Title: Rattus norvegicus Rpa2 – Replication protein A 32 kDa subunit

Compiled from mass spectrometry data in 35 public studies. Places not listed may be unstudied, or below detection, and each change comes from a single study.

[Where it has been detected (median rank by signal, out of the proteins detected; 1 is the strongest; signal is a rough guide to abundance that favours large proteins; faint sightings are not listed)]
- thymus; rank 500 of 3800 (1 study)
- heart primordium; rank 850 of 7200 (1 study)
- primitive heart tube; rank 1000 of 7100 (1 study)
- ovary; rank 760 of 2400 (1 study)
- PC12 cells; rank 1100 of 3600 (3 studies, 800 to 1400)
- RCS cells; rank 1200 of 3400 (1 study)
- spleen; rank 1000 of 2600 (1 study)
- astrocytes; rank 1300 of 3700 (1 study)
- INS-1E cells; rank 2800 of 10000 (1 study)
- INS-1 832/13 cells; rank 1600 of 3200 (1 study)
- testis; rank 1800 of 4200 (2 studies, 1400 to 2200)
- NR8383 cells; rank 2300 of 6000 (1 study)
- cultured neuronal cells; rank 2400 of 6300 (1 study)
- INS-1 cells; rank 2500 of 5000 (1 study)
- nucleus accumbens; rank 2600 of 4600 (1 study)
- brain; rank 2400 of 3900 (1 study)
- cardiomyocytes; rank 2900 of 4700 (2 studies, 2500 to 3300)
- lung; rank 3400 of 6400 (2 studies, 1500 to 5300)
- liver; rank 2900 of 4600 (3 studies, 1700 to 3400)
- spinal cord; rank 3600 of 6600 (3 studies, 3300 to 4300)
- R28 cells; rank 2900 of 4200 (1 study)
- right atrium; rank 3600 of 5700 (1 study)
- left atrium; rank 3800 of 5600 (1 study)
- kidney; rank 4500 of 7300 (3 studies, 1900 to 4900)
- bone marrow mesenchymal stromal cells; rank 4700 of 7300 (1 study)
- hippocampus; rank 5100 of 8500 (2 studies, 4500 to 5800)
- neurointermediate lobe of pituitary; rank 5100 of 7400 (2 studies, 4800 to 5400)

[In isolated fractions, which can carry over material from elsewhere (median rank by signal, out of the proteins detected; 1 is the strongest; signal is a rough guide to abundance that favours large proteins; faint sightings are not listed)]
- INS-1E cells, cytoplasm; rank 1800 of 6800 (1 study)

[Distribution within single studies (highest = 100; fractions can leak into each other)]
- fractions of INS-1E cells: cytoplasm 100, whole 61, nucleus 23, membranes 15

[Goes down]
- angiotumoroid (tumor cells plus microvascular fragments) vs tumor cell spheroid — angiotumoroids of primary rat breast tumor cells co-cultured with adipose-derived microvascular fragments in low-attachment culture vs spheroids of primary rat breast tumor cells grown in low-attachment culture — 1.9x (n=4)
- 3 days of differentiation vs undifferentiated myoblasts — membrane-enriched fraction of rat L6 myoblast cell line differentiated into myotubes — 1.5x (n=3)
- 7-day myotubes vs undifferentiated myoblasts — membrane-enriched fraction of rat L6 myoblast cell line differentiated into myotubes — 1.4x (n=3)

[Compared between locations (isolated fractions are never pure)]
- membrane fraction vs total lysate — Rattus norvegicus INS-1E cells — 4.7x lower (n=3)
- nucleus vs total lysate — Rattus norvegicus INS-1E cells — 2.8x lower (n=3)
- right atrium vs right ventricle — heart tissue of rats — 2.5x higher (n=3)